**Lipid composition of mildly diseased bicuspid aortic valve tissue from men with fibro-calcific aortic valve disease (1 to 236 of 472)**

Bicuspid aortic valves, which have two leaflets rather than three, were removed from men having the valve replaced for severe aortic stenosis. They were dissected on site into regions of differing severity, and this page covers the mildly diseased regions. Lipids were quantified per milligram of wet tissue with class-matched internal standards using reversed-phase LC-MS in positive ion mode.

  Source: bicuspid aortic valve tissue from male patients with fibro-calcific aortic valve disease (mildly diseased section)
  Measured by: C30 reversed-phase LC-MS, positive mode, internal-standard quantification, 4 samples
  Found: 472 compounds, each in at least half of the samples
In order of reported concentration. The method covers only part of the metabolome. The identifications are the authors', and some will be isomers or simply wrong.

  CE 18:2
  CE 20:4
  CE 18:1
  SM 34:1;O2
  PC 16:0_18:1
  SM 42:2;O2
  TG 52:3
  CE 22:6
  TG 52:2
  CE 20:5
  PS 18:0_18:1
  PC 16:0_18:2
  PC 16:0_20:4
  SM 36:1;O2
  SM 42:1;O2
  PE P-18:0_20:4
  CE 18:3
  TG 54:3
  CE 20:3
  CE 16:0
  PE P-16:0_20:4
  Cholesterol
  PC 16:0_16:0
  PC 18:0_20:4
  PC 18:0_18:2
  SM 40:1;O2
  PE 18:0_20:4
  TG 50:2
  TG 54:4
  SM 42:3;O2
  PI 18:0_20:4
  PE P-16:0_22:5
  PC 18:0_18:1
  TG 52:4
  TG 50:1
  CE 16:1
  SM 36:2;O2
  TG 54:5
  PC 18:1_18:1
  SM 38:1;O2
  SM 34:0;O2
  SM 40:2;O2
  DG 18:0_20:4
  LPC 16:0
  CE 22:5
  PE 18:0_18:1
  PC 18:1_18:2
  PC 16:0_16:1
  PC 18:1_20:4
  PE P-16:0_22:4
  PC 16:0_20:3
  TG 50:3
  PE P-16:0_18:1
  SM 34:2;O2
  PC 16:0_22:6
  CE 22:4
  PE P-16:0_22:6
  LPC 18:0
  TG 48:1
  PS 18:0_20:4
  CE 24:4
  PC P-16:0_20:4
  PE 16:0_18:1
  PC 16:0_18:0
  SM 32:1;O2
  SM 41:1;O2
  PS 18:0_22:4
  PS 18:0_22:6
  CE 24:5
  TG 54:6
  PE P-18:0_22:6
  TG 56:6
  PC 18:0_20:3
  Cer 18:1;O2/24:1
  TG 48:2
  PS 18:0_22:5
  SM 41:2;O2
  DG 36:2
  SM 35:1;O2
  PE 18:0_22:4
  PE P-18:0_22:4
  TG 56:5
  PC O-16:0_18:1
  PE 18:1_20:4
  PE 18:0_18:2
  PE P-18:0_18:1
  PS 18:0_20:3
  Cer 18:1;O2/24:0
  PE 18:1_18:1
  TG 52:5
  SM 33:1;O2
  TG 56:7
  Hex1Cer 18:1;O2/16:0
  DG 34:1
  Hex1Cer 42:1;O2
  PC 14:0_16:0
  PE 16:0_20:4
  DG 36:3
  PE P-18:0_22:5
  Hex2Cer 18:1;O2/16:0
  SM 36:0;O2
  TG 51:2
  SM 38:2;O2
  CE 18:0
  PC O-16:0_20:4
  PI 18:1_20:4
  DG 34:2
  PC P-16:0_16:0
  DG 36:4
  DG 38:5
  Hex1Cer 18:1;O2/22:0
  Hex2Cer 18:1;O2/24:0
  PC 16:0_22:4
  Hex2Cer 18:1;O2/24:1
  TG 50:4
  LPC 18:1
  PI 16:0_20:4
  PS 18:0_18:2
  SM 39:1;O2
  TG 53:3
  PC 18:0_22:5
  PS 18:1_20:1
  PC O-16:0_16:0
  TG 48:0
  PE 18:0_20:3
  PC 18:0_22:6
  PE 16:0_18:2
  PE 18:1_18:2
  SM 43:2;O2
  PI 18:0_18:1
  TG 46:1
  PC 18:0_20:5
  PC P-16:0_18:1
  Cer 18:1;O2/22:0
  TG 58:7
  PI 16:0_18:1
  PC 18:0_22:4
  Cer 18:2;O2/24:1
  TG 56:8
  GM3 42:2;O2
  PE P-18:0_20:5
  TG 58:8
  TG 48:3
  PC 16:0_19:1
  PC 15:0_18:1
  TG 51:3
  GM3 42:1;O2
  PC O-18:0_20:4
  LPE 18:0
  TG 58:6
  Cer 34:1;O2
  PC 15:0_16:0
  SM 34:1;O3
  PE P-18:0_18:2
  PE 18:0_22:5
  TG 54:7
  PC 17:0_20:4
  PS 18:1_22:1
  DG 36:1
  PE 16:0_22:4
  SM 44:2;O2
  TG 49:1
  SM 37:1;O2
  PI 18:1_18:1
  PS 16:0_18:1
  PC P-18:0_20:4
  TG 46:0
  PC 16:0_20:5
  SM 40:0;O2
  PE P-16:0_18:2
  SM 44:3;O2
  TG 46:2
  PE 18:1_22:6
  Hex2Cer 18:1;O2/22:0
  PC P-16:0_18:2
  PE O-18:0_22:6
  SM 43:1;O2
  PC 16:0_18:3
  PE 16:0_22:5
  PC 18:2_20:4
  PC 17:0_18:2
  Cer 18:1;O2/18:0
  CE 17:1
  LPC 18:2
  TG 58:9
  TG 52:6
  SM 42:1;O3
  TG 49:2
  PC 20:2_20:4
  PC 15:0_18:0
  PE P-20:0_20:4
  PE P-16:0_20:3
  Cer 18:1;O/24:0
  PI 18:0_20:3
  DG 38:6
  PC 18:1_22:6
  Cer 18:1;O/24:1
  LPE P-18:0
  Cer 18:2;O2/24:0
  DG 18:0_22:4
  LPE P-16:0
  CL 72:8
  PG 18:1_18:1
  TG 53:4
  SM 38:0;O2
  Hex1Cer 41:1;O2
  PC 16:0_17:0
  PC O-18:0_16:0
  PC 18:1_20:1
  PC 17:1_18:1
  LPE 20:4
  Cer 18:1;O2/23:0
  PE P-16:0_22:3
  PC 17:0_18:1
  LPE 18:1
  PI 18:0_22:4
  TG 44:1
  PS 16:0_18:0
  TG 50:5
  SM 44:1;O2
  GM3 18:1;O2/16:0
  CL 72:7
  SM 42:2;O3
  PI 16:0_18:2
  PC O-16:0_18:2
  PE 16:0_16:0
  PC 16:1_16:1
  PC 16:1_18:2
  DG 40:6
  Cer 18:1;O/22:0
  PE P-16:0_16:0
  PI 18:0_22:5
  PE P-20:0_22:5
  PE 18:1_20:1
  PE P-16:0_20:5
  Hex1Cer 36:1;O2

CE 18:2 leads by a wide margin, followed by CE 20:4 and CE 18:1. This cholesteryl ester profile resembles that of circulating LDL. SM 34:1;O2, PC 16:0_18:1 and SM 42:2;O2 are the most abundant membrane lipids.